Title: Sus scrofa DIRAS3, DIRAS family GTPase 3 [Q15B95]

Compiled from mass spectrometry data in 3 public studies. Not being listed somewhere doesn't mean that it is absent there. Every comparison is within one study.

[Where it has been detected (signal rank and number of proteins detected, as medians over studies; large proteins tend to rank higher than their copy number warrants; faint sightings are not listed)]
- pituitary gland — #1200 of 6400 (1 study)
- pancreas — #3200 of 6000 (1 study)
- caudate nucleus — #3300 of 5100 (1 study)